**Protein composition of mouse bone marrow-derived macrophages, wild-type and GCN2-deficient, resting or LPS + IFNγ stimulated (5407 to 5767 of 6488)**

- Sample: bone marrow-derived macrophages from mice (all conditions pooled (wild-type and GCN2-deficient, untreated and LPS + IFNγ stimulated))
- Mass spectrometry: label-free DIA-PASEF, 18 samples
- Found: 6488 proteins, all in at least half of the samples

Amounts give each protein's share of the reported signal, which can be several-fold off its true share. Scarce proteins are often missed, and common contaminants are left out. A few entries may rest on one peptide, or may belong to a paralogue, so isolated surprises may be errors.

Gene	Name	Amount (ppm)	Seen in
Znf511	Zinc finger protein 511	8	15/18
Runx1	Runt-related transcription factor	8	18/18
Gcfc2	Intron Large complex component GCFC2	8	18/18
Plcb2	1-phosphatidylinositol 4,5-bisphosphate phosphodiesterase beta-2	8	18/18
Fbxl18	F-box and leucine-rich repeat protein 18	8	18/18
Phf2	Lysine-specific demethylase PHF2	8	18/18
Samsn1	SAM domain-containing protein SAMSN-1	8	18/18
ENSEMBL:ENSBTAP00000016046		8	18/18
Eri3	ERI1 exoribonuclease 3	8	16/18
Med16	Mediator of RNA polymerase II transcription subunit 16	8	18/18
Gnptab	N-acetylglucosamine-1-phosphotransferase subunits alpha/beta	8	18/18
Pak4	Serine/threonine-protein kinase PAK 4	8	18/18
Trit1	tRNA dimethylallyltransferase	7.9	17/18
Tdrkh	Tudor and KH domain-containing protein	7.9	18/18
Emg1	Ribosomal RNA small subunit methyltransferase NEP1	7.9	18/18
Ttpal	Alpha-tocopherol transfer protein-like	7.9	18/18
Tha1	L-threonine aldolase	7.9	18/18
Casp2	Caspase-2	7.9	13/18
Qrsl1	Glutamyl-tRNA(Gln) amidotransferase subunit A, mitochondrial	7.9	18/18
Chst14	Carbohydrate sulfotransferase 14	7.9	18/18
Cmbl	Carboxymethylenebutenolidase homolog	7.9	14/18
Haus8	HAUS augmin-like complex subunit 8	7.9	18/18
Slc9a1	Sodium/hydrogen exchanger 1	7.9	18/18
Pno1	RNA-binding protein PNO1	7.9	18/18
Limd1	LIM domain-containing protein 1	7.9	18/18
Hemk2	Methyltransferase HEMK2	7.8	18/18
Cenpv	Centromere protein V	7.8	18/18
Telo2	Telomere length regulation protein TEL2 homolog	7.8	16/18
Clec7a	C-type lectin domain family 7 member A	7.8	18/18
Gtf3c1	General transcription factor 3C polypeptide 1	7.8	18/18
Ptdss1	Phosphatidylserine synthase 1	7.8	18/18
Trappc6a	Trafficking protein particle complex subunit 6A	7.8	18/18
Nop9	Nucleolar protein 9	7.8	18/18
Naa38	N-alpha-acetyltransferase 38, NatC auxiliary subunit	7.8	15/18
Hook2	Protein Hook homolog 2	7.8	18/18
A630001G21Rik	RIKEN cDNA A630001G21 gene	7.8	18/18
Tmcc1	Transmembrane and coiled-coil domains protein 1	7.8	18/18
Cnot8	CCR4-NOT transcription complex subunit 8	7.8	18/18
Dpep2	Dipeptidase 2	7.8	16/18
Mettl13	eEF1A lysine and N-terminal methyltransferase	7.8	18/18
Npy	Pro-neuropeptide Y	7.8	15/18
Prss34	Mast cell protease-11	7.8	16/18
Terf2ip	Telomeric repeat-binding factor 2-interacting protein 1	7.8	17/18
Dpp4	Dipeptidyl peptidase 4	7.8	16/18
Dusp22	Dual specificity protein phosphatase 22	7.7	17/18
Abcb8	Mitochondrial potassium channel ATP-binding subunit	7.7	18/18
Smarcal1	SWI/SNF-related matrix-associated actin-dependent regulator of chromatin subfamily A-like protein 1	7.7	18/18
Tacc3	Transforming acidic coiled-coil-containing protein 3	7.7	16/18
Mapda	N6-Methyl-AMP deaminase	7.7	14/18
Ccrl2	C-C chemokine receptor-like 2	7.7	12/18
Fam151b	Protein FAM151B	7.7	18/18
Ipo11	Importin-11	7.7	18/18
Tmem164	Transmembrane protein 164	7.7	18/18
Rin3	Ras and Rab interactor 3	7.7	18/18
Riok1	Serine/threonine-protein kinase RIO1	7.7	18/18
Gtf2e1	General transcription factor IIE subunit 1	7.7	18/18
Fastkd2	FAST kinase domain-containing protein 2, mitochondrial	7.7	18/18
Mphosph10	U3 small nucleolar ribonucleoprotein protein MPP10	7.7	18/18
Tmem254	Transmembrane protein 254	7.7	18/18
Eif4enif1	Eukaryotic translation initiation factor 4E transporter	7.7	18/18
Gtpbp2	GTP-binding protein 2	7.7	18/18
Slc29a3	Equilibrative nucleoside transporter 3	7.7	18/18
Ppp1r11	E3 ubiquitin-protein ligase PPP1R11	7.7	18/18
Gpc1	Glypican-1	7.7	16/18
Smg7	Nonsense-mediated mRNA decay factor SMG7	7.7	18/18
Polr3f	DNA-directed RNA polymerase III subunit RPC6	7.6	18/18
Cdk17	Cyclin-dependent kinase 17	7.6	18/18
Arl4c	ADP-ribosylation factor-like protein 4C	7.6	15/18
Dhx8	ATP-dependent RNA helicase DHX8	7.6	18/18
Noc3l	Nucleolar complex protein 3 homolog	7.6	18/18
Cdc42ep4	Cdc42 effector protein 4	7.6	17/18
Fli1	Friend leukemia integration 1 transcription factor	7.6	18/18
Plekhm2	Pleckstrin homology domain-containing family M member 2	7.6	18/18
Fam89b	Leucine repeat adapter protein 25	7.6	17/18
Rmdn2	Regulator of microtubule dynamics protein 2	7.6	18/18
Lyrm2	LYR motif-containing protein 2	7.6	18/18
Pex16	Peroxisomal membrane protein PEX16	7.6	18/18
Osbpl3	Oxysterol-binding protein-related protein 3	7.6	18/18
Itpk1	Inositol-tetrakisphosphate 1-kinase	7.6	18/18
Med18	Mediator of RNA polymerase II transcription subunit 18	7.6	16/18
Trim13	E3 ubiquitin-protein ligase TRIM13	7.6	17/18
Gbp4	Guanylate-binding protein 4	7.6	17/18
R3hdm2	R3H domain-containing protein 2	7.6	18/18
Map3k2	Mitogen-activated protein kinase kinase kinase 2	7.6	18/18
Haus7	HAUS augmin-like complex subunit 7	7.6	15/18
Ddx49	Probable ATP-dependent RNA helicase DDX49	7.6	18/18
Mon1b	Vacuolar fusion protein MON1 homolog B	7.6	18/18
Cyb561d2	Transmembrane reductase CYB561D2	7.6	18/18
Atg2a	Autophagy-related protein 2 homolog A	7.6	18/18
Lcn2	Neutrophil gelatinase-associated lipocalin	7.5	16/18
Taf8	Transcription initiation factor TFIID subunit 8	7.5	15/18
Tasor	Protein TASOR	7.5	17/18
Cab39l	Calcium-binding protein 39-like	7.5	18/18
Hps1	BLOC-3 complex member HPS1	7.5	18/18
Chchd6	MICOS complex subunit Mic25	7.5	18/18
Bnip3	BCL2/adenovirus E1B 19 kDa protein-interacting protein 3	7.5	17/18
Rapgef2	Rap guanine nucleotide exchange factor 2	7.5	18/18
Fap	Prolyl endopeptidase FAP	7.5	16/18
Atg2b	Autophagy-related protein 2 homolog B	7.5	18/18
Rbbp6	E3 ubiquitin-protein ligase RBBP6	7.5	18/18
Lama4	Laminin subunit alpha-4	7.5	18/18
Abcb10	ATP-binding cassette sub-family B member 10, mitochondrial	7.5	18/18
Med28	Mediator of RNA polymerase II transcription subunit 28	7.5	18/18
Napepld	N-acyl-phosphatidylethanolamine-hydrolyzing phospholipase D	7.5	16/18
Dcun1d5	DCN1-like protein 5	7.5	18/18
Emilin2	EMILIN-2	7.5	18/18
IntS13	Integrator complex subunit 13	7.5	18/18
Upf3b	UPF3 regulator of nonsense transcripts homolog B (yeast)	7.5	18/18
Cox19	Cytochrome c oxidase assembly protein COX19	7.5	14/18
Eif4ebp2	Eukaryotic translation initiation factor 4E-binding protein 2	7.5	18/18
Utp20	Small subunit processome component 20 homolog	7.5	18/18
Pars2	Probable proline--tRNA ligase, mitochondrial	7.5	18/18
Nxt1	NTF2-related export protein 1	7.5	18/18
Rnf135	E3 ubiquitin-protein ligase RNF135	7.5	18/18
Slc35e1	Solute carrier family 35 member E1	7.5	18/18
Cuedc2	CUE domain-containing protein 2	7.5	18/18
Gskip	GSK3B-interacting protein	7.5	14/18
Actr6	Actin-related protein 6	7.5	17/18
Cks1b	Cyclin-dependent kinases regulatory subunit 1	7.4	12/18
Tmem35b	Transmembrane protein 35B	7.4	15/18
Abhd5	1-acylglycerol-3-phosphate O-acyltransferase ABHD5	7.4	18/18
Phaf1	Phagosome assembly factor 1	7.4	18/18
Unk	RING finger protein unkempt homolog	7.4	18/18
Tmem144	Transmembrane protein 144	7.4	12/18
Uhrf1bp1	UHRF1 (ICBP90)-binding protein 1	7.4	18/18
Morc2a	ATPase MORC2A	7.4	18/18
Vcam1	Vascular cell adhesion protein 1	7.4	12/18
Rgcc	Regulator of cell cycle RGCC	7.4	16/18
Ankrd40	Ankyrin repeat domain-containing protein 40	7.4	15/18
Abhd17b	Alpha/beta hydrolase domain-containing protein 17B	7.4	18/18
Cln3	Battenin	7.4	18/18
Nes	Nestin	7.4	18/18
Tagln3	Transgelin-3	7.4	13/18
Tbc1d20	TBC1 domain family member 20	7.3	18/18
Sirt5	NAD-dependent protein deacylase sirtuin-5, mitochondrial	7.3	18/18
Pih1d1	PIH1 domain-containing protein 1	7.3	18/18
Ggcx	Vitamin K-dependent gamma-carboxylase	7.3	17/18
Mtr	Methionine synthase	7.3	17/18
Lipt2	Octanoyl-[acyl-carrier-protein]:protein N-octanoyltransferase LIPT2, mitochondrial	7.3	18/18
Phyh	Phytanoyl-CoA dioxygenase, peroxisomal	7.3	18/18
Pcf11	Pre-mRNA cleavage complex 2 protein Pcf11	7.3	18/18
Tent2	Poly(A) RNA polymerase GLD2	7.3	12/18
Snx14	Sorting nexin-14	7.3	18/18
Macir	Macrophage immunometabolism regulator	7.3	17/18
Cd38	ADP-ribosyl cyclase/cyclic ADP-ribose hydrolase 1	7.3	13/18
Mrpl42	Large ribosomal subunit protein mL42	7.3	18/18
Slc43a2	Large neutral amino acids transporter small subunit 4	7.3	18/18
Arid3a	AT-rich interactive domain-containing protein 3A	7.3	15/18
Nacc1	Nucleus accumbens-associated protein 1	7.3	18/18
Ring1	E3 ubiquitin-protein ligase RING1	7.3	16/18
Gemin5	Gem-associated protein 5	7.3	18/18
Wdr4	tRNA (guanine-N(7)-)-methyltransferase non-catalytic subunit WDR4	7.2	17/18
Wdr74	WD repeat-containing protein 74	7.2	18/18
Esf1	ESF1 homolog	7.2	17/18
Kdm2a	Lysine-specific demethylase 2A	7.2	18/18
Kidins220	Kinase D-interacting substrate 220	7.2	18/18
Aplp2	Amyloid beta precursor like protein 2	7.2	16/18
Ndufaf1	Complex I intermediate-associated protein 30, mitochondrial	7.2	18/18
Fry	Protein furry homolog	7.2	17/18
Rps6kc1	Ribosomal protein S6 kinase delta-1	7.2	18/18
Pex13	Peroxisomal membrane protein PEX13	7.2	18/18
ENSEMBL:ENSBTAP00000014147		7.2	18/18
Gpn2	GPN-loop GTPase 2	7.2	18/18
Rbm4	RNA-binding protein 4	7.2	18/18
H1f10	H1 histone family, member X	7.2	17/18
Wdr3	WD repeat-containing protein 3	7.2	18/18
Mki67	Proliferation marker protein Ki-67	7.2	18/18
Rsrc1	Serine/Arginine-related protein 53	7.2	18/18
Senp1	Sentrin-specific protease 1	7.2	18/18
Myh4	Myosin-4	7.2	12/18
Parl	Presenilin-associated rhomboid-like protein, mitochondrial	7.2	18/18
Col6a1	Collagen alpha-1(VI) chain	7.2	16/18
B3galt6	Beta-1,3-galactosyltransferase 6	7.2	18/18
Rasal3	RAS protein activator like-3	7.2	18/18
Uqcc2	Ubiquinol-cytochrome c reductase complex assembly factor 2	7.2	18/18
Ggct	Gamma-glutamylcyclotransferase	7.2	18/18
Flrt2	Leucine-rich repeat transmembrane protein FLRT2	7.2	18/18
Q9CRC3	UPF0235 protein C15orf40 homolog	7.2	18/18
Brms1	Breast cancer metastasis-suppressor 1 homolog	7.2	15/18
C1galt1	Glycoprotein-N-acetylgalactosamine 3-beta-galactosyltransferase 1	7.1	18/18
Vps37b	Vacuolar protein sorting-associated protein 37B	7.1	18/18
Fbxo22	F-box only protein 22	7.1	18/18
Psen2	Presenilin-2	7.1	18/18
Uevld	Ubiquitin-conjugating enzyme E2 variant 3	7.1	18/18
Filip1l	Filamin A-interacting protein 1-like	7.1	18/18
Slc25a16	Solute carrier family 25 member 16	7.1	16/18
Acsf3	Malonate--CoA ligase ACSF3, mitochondrial	7.1	18/18
Homer3	Homer protein homolog 3	7.1	18/18
Mzt1	Mitotic-spindle organizing protein 1	7.1	18/18
Atxn2	Ataxin-2	7.1	18/18
Pank4	4'-phosphopantetheine phosphatase	7.1	18/18
Lbh	Protein LBH	7.1	18/18
Tsr2	Pre-rRNA-processing protein TSR2 homolog	7	17/18
Dgkh	Diacylglycerol kinase eta	7	18/18
Ttc4	Tetratricopeptide repeat protein 4	7	18/18
Ppic	Peptidyl-prolyl cis-trans isomerase C	7	15/18
Jund	Transcription factor JunD	7	16/18
Nol10	Nucleolar protein 10	7	18/18
Dvl2	Segment polarity protein dishevelled homolog DVL-2	7	18/18
Ptp4a1	Protein tyrosine phosphatase type IVA 1	7	18/18
Akap13	A-kinase anchor protein 13	7	18/18
Rapgef6	Rap guanine nucleotide exchange factor (GEF) 6	7	18/18
Mthfsd	Methenyltetrahydrofolate synthase domain-containing protein	7	11/18
Ndst2	Bifunctional heparan sulfate N-deacetylase/N-sulfotransferase 2	7	18/18
Sde2	Splicing regulator SDE2	7	18/18
Arrdc2	Arrestin domain-containing protein 2	7	10/18
Sergef	Secretion-regulating guanine nucleotide exchange factor	7	18/18
Fut11	GDP-fucose protein O-fucosyltransferase 4	7	18/18
Anapc1	Anaphase-promoting complex subunit 1	7	18/18
Insrr	Insulin receptor-related protein	7	13/18
Tram2	Translocating chain-associated membrane protein 2	7	17/18
Sbf2	Myotubularin-related protein 13	7	18/18
Eef1akmt2	EEF1A lysine methyltransferase 2	7	17/18
ENSEMBL:ENSBTAP00000013050		7	17/18
Ercc6l	DNA excision repair protein ERCC-6-like	7	18/18
Phldb1	Pleckstrin homology-like domain family B member 1	7	14/18
Slc11a2	Natural resistance-associated macrophage protein 2	7	18/18
Qsox2	Sulfhydryl oxidase 2	7	18/18
Rcn1	Reticulocalbin-1	7	18/18
Dnttip1	Deoxynucleotidyltransferase terminal-interacting protein 1	6.9	18/18
Med30	Mediator of RNA polymerase II transcription subunit 30	6.9	18/18
Mafa	Transcription factor MafA	6.9	14/18
Als2	Alsin	6.9	18/18
Coq6	Ubiquinone biosynthesis monooxygenase COQ6, mitochondrial	6.9	18/18
Spp2	Secreted phosphoprotein 24	6.9	15/18
Lyst	Lysosomal-trafficking regulator	6.9	18/18
Dido1	Death-inducer obliterator 1	6.9	18/18
Prim2	DNA primase large subunit	6.9	18/18
Rnd3	Rho-related GTP-binding protein RhoE	6.9	13/18
Ankmy2	Ankyrin repeat and MYND domain-containing protein 2	6.9	18/18
Uqcc1	Ubiquinol-cytochrome c reductase complex assembly factor 1	6.9	18/18
Zdhhc21	Palmitoyltransferase ZDHHC21	6.9	18/18
Trio	Triple functional domain protein	6.9	18/18
Mau2	MAU2 chromatid cohesion factor homolog	6.9	18/18
B3gat3	Galactosylgalactosylxylosylprotein 3-beta-glucuronosyltransferase 3	6.9	18/18
Dcaf11	DDB1- and CUL4-associated factor 11	6.9	18/18
Znf22	Zinc finger protein 22	6.9	18/18
Utp11	Probable U3 small nucleolar RNA-associated protein 11	6.9	17/18
Ppan	Suppressor of SWI4 1 homolog	6.9	18/18
Chn2	Chimaerin	6.9	18/18
Wdr83os	PAT complex subunit Asterix	6.9	18/18
Znf512	Zinc finger protein 512	6.9	18/18
Tnfsf10	Tumor necrosis factor ligand superfamily member 10	6.8	11/18
Gba2	Non-lysosomal glucosylceramidase	6.8	18/18
Ankrd50	Ankyrin repeat domain 50	6.8	18/18
Ripk2	Receptor-interacting serine/threonine-protein kinase 2	6.8	18/18
Mmaa	Methylmalonic aciduria type A homolog, mitochondrial	6.8	18/18
Cfap36	Cilia- and flagella-associated protein 36	6.8	12/18
Evi2a	Protein EVI2A	6.8	18/18
Gm21970	Predicted gene 21970	6.8	17/18
Ddx60	DExD/H box helicase 60	6.8	18/18
Mafg	Transcription factor MafG	6.8	17/18
Atrx	Transcriptional regulator ATRX	6.8	18/18
Cep131	Centrosomal protein of 131 kDa	6.8	18/18
Rcbtb2	RCC1 and BTB domain-containing protein 2	6.8	18/18
Slc8a1	Sodium/calcium exchanger 1	6.8	18/18
Asah2	Neutral ceramidase	6.8	17/18
Gid4	Glucose-induced degradation protein 4 homolog	6.8	16/18
Tinagl1	Tubulointerstitial nephritis antigen-like	6.8	15/18
Ddx51	ATP-dependent RNA helicase DDX51	6.8	18/18
Csnk1g1	Casein kinase I isoform gamma-1	6.8	17/18
Uqcc3	Ubiquinol-cytochrome-c reductase complex assembly factor 3	6.8	17/18
Otud5	OTU domain-containing protein 5	6.8	18/18
Rnf7	RING-box protein 2	6.8	12/18
Incenp	Inner centromere protein	6.8	15/18
Fkbpl	FK506-binding protein-like	6.8	18/18
Wac	WW domain-containing adapter protein with coiled-coil	6.8	18/18
Rrp7a	Ribosomal RNA-processing protein 7 homolog A	6.8	18/18
Adam9	Disintegrin and metalloproteinase domain-containing protein 9	6.7	18/18
Sike1	Suppressor of IKBKE 1	6.7	18/18
Tmem147	BOS complex subunit TMEM147	6.7	14/18
Tmbim1	Protein lifeguard 3	6.7	18/18
Tulp3	Tubby-related protein 3	6.7	17/18
Tbl1x	F-box-like/WD repeat-containing protein TBL1X	6.7	18/18
Med8	Mediator of RNA polymerase II transcription subunit 8	6.7	16/18
Icmt	Protein-S-isoprenylcysteine O-methyltransferase	6.7	18/18
Rnf170	E3 ubiquitin-protein ligase RNF170	6.7	18/18
Naa80	N-alpha-acetyltransferase 80	6.7	18/18
Thap11	THAP domain-containing protein 11	6.7	16/18
Ankib1	Ankyrin repeat and IBR domain-containing protein 1	6.7	18/18
Mblac1	Metallo-beta-lactamase domain-containing protein 1	6.7	18/18
Col18a1	Collagen alpha-1(XVIII) chain	6.7	14/18
Tomm7	Mitochondrial import receptor subunit TOM7 homolog	6.7	16/18
Tnfaip3	Tumor necrosis factor alpha-induced protein 3	6.7	17/18
Med14	Mediator of RNA polymerase II transcription subunit 14	6.7	18/18
Sirt7	NAD-dependent protein deacetylase sirtuin-7	6.7	18/18
Tor2a	Torsin-2A	6.7	18/18
Apbb2	Amyloid beta precursor protein binding family B member 2	6.7	12/18
Arid4a	AT-rich interactive domain-containing protein 4A	6.7	18/18
Cand2	Cullin-associated NEDD8-dissociated protein 2	6.7	18/18
Fahd1	Oxaloacetate tautomerase FAHD1, mitochondrial	6.7	18/18
Polr1a	DNA-directed RNA polymerase I subunit RPA1	6.7	18/18
Gnpat	Dihydroxyacetone phosphate acyltransferase	6.7	18/18
Mrps18a	Large ribosomal subunit protein mL66	6.6	18/18
Ubp1	Upstream-binding protein 1	6.6	18/18
Mbd1	Methyl-CpG-binding domain protein 1	6.6	17/18
Cps1	Carbamoyl-phosphate synthase [ammonia], mitochondrial	6.6	18/18
Ttc5	Tetratricopeptide repeat protein 5	6.6	18/18
Xylb	Xylulose kinase	6.6	16/18
Abca1	Phospholipid-transporting ATPase ABCA1	6.6	18/18
Hells	Lymphocyte-specific helicase	6.6	14/18
Trim32	E3 ubiquitin-protein ligase TRIM32	6.6	18/18
Tarbp2	RISC-loading complex subunit TARBP2	6.6	18/18
Gmeb2	Glucocorticoid modulatory element-binding protein 2	6.6	18/18
Tulp1	Tubby-related protein 1	6.6	13/18
Rnf113a2	Ring finger protein 113A2	6.6	18/18
Med12	Mediator of RNA polymerase II transcription subunit 12	6.6	18/18
Cyp4f3	Cytochrome P450 4F3	6.6	18/18
Szrd1	SUZ RNA-binding domain-containing	6.6	18/18
Arpc1a	Actin-related protein 2/3 complex subunit 1A	6.6	18/18
Smarcad1	SWI/SNF-related matrix-associated actin-dependent regulator of chromatin subfamily A containing DEAD/H box 1	6.6	18/18
Nsun5	28S rRNA (cytosine-C(5))-methyltransferase	6.6	16/18
Cars2	Probable cysteine--tRNA ligase, mitochondrial	6.6	18/18
Vamp2	Vesicle-associated membrane protein 2	6.6	17/18
Spp1	Osteopontin	6.6	15/18
Msi2	RNA-binding protein Musashi homolog 2	6.6	18/18
Ferry3	FERRY endosomal RAB5 effector complex subunit 3	6.6	18/18
Tmem223	Transmembrane protein 223	6.6	14/18
Tbpl1	TATA box-binding protein-like 1	6.6	18/18
Mapk8ip3	C-Jun-amino-terminal kinase-interacting protein 3	6.6	17/18
Pank3	Pantothenate kinase 3	6.5	17/18
Mafk	Transcription factor MafK	6.5	17/18
Minpp1	Multiple inositol polyphosphate phosphatase 1	6.5	18/18
Mycbp2	E3 ubiquitin-protein ligase MYCBP2	6.5	18/18
Yju2	Splicing factor YJU2	6.5	18/18
Etv3	ETS translocation variant 3	6.5	17/18
Ms4a6b	Membrane-spanning 4-domains subfamily A member 6B	6.5	9/18
Atg10	Ubiquitin-like-conjugating enzyme ATG10	6.5	16/18
Mettl1	tRNA (guanine-N(7)-)-methyltransferase	6.5	18/18
Lpgat1	Acyl-CoA:lysophosphatidylglycerol acyltransferase 1	6.5	18/18
Znf592	Zinc finger protein 592	6.5	17/18
Nfatc2ip	NFATC2-interacting protein	6.5	17/18
H2-M3	Histocompatibility 2, M region locus 3	6.5	14/18
Dph2	2-(3-amino-3-carboxypropyl)histidine synthase subunit 2	6.5	18/18
Arl6	ADP-ribosylation factor-like protein 6	6.5	18/18
Trim65	E3 ubiquitin-protein ligase TRIM65	6.4	18/18
Ythdc2	3'-5' RNA helicase YTHDC2	6.4	18/18
Fkrp	Ribitol 5-phosphate transferase FKRP	6.4	17/18
Uxs1	UDP-glucuronic acid decarboxylase 1	6.4	18/18
Serpinb2	Plasminogen activator inhibitor 2, macrophage	6.4	13/18
Tmem230	Transmembrane protein 230	6.4	18/18
Dgke	Diacylglycerol kinase epsilon	6.4	17/18
Cfap418	Cilia- and flagella-associated protein 418	6.4	17/18
Zfp384	Zinc finger protein 384	6.4	18/18
Tango2	Transport and Golgi organization 2 homolog	6.4	18/18
Zc3h7b	Zinc finger CCCH type-containing 7B	6.4	18/18
Ep400	E1A-binding protein p400	6.4	18/18
Ints5	Integrator complex subunit 5	6.4	18/18
Csgalnact2	Chondroitin sulfate N-acetylgalactosaminyltransferase 2	6.4	18/18
Rubcn	Run domain Beclin-1-interacting and cysteine-rich domain-containing protein	6.4	18/18
N4bp1	NEDD4-binding protein 1	6.4	16/18
Tanc1	Protein TANC1	6.4	18/18
Tgif2	Homeobox protein TGIF2	6.3	13/18
Cyth2	Cytohesin-2	6.3	18/18
Mdm2	E3 ubiquitin-protein ligase Mdm2	6.3	11/18
Dhx37	DEAH (Asp-Glu-Ala-His) box polypeptide 37	6.3	17/18
Il4i1	L-amino-acid oxidase	6.3	13/18
Tgfbr1	TGF-beta receptor type-1	6.3	15/18
Q5EBG8	Uncharacterized protein C1orf50 homolog	6.3	17/18
Ngdn	Neuroguidin	6.3	18/18
Smyd3	Histone-lysine N-methyltransferase SMYD3	6.3	16/18